**BBSome complex member BBS5 (KLHL41), Sus scrofa**

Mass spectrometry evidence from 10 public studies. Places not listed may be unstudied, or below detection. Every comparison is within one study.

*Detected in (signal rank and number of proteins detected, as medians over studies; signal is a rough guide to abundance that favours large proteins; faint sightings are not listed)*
- longissimus dorsi muscle [#71 of 5100 (1 study)]
- skeletal muscle [#92 of 1900 (2 studies, 84 to 99)]
- fermented sausage (Sus scrofa with Lactococcus lactis) [#130 of 1900 (1 study)]
- vocal fold [#160 of 1600 (1 study)]
- skeletal muscle [#160 of 780 (1 study)]
- heart [#500 of 2400 (1 study)]
- heart [#420 of 1400 (1 study)]
- heart left ventricle [#910 of 2400 (2 studies, 750 to 1100)]
- pituitary gland [#3800 of 6400 (1 study)]

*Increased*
- 6 months vs 0 months old, large-body Lijiang pigs, in longissimus dorsi muscle of large-body Lijiang pigs: 2.3× (n=3)
- 6 months vs 0 months old, small-body Lijiang pigs, in longissimus dorsi muscle of small-body Lijiang pigs: 2.2× (n=3)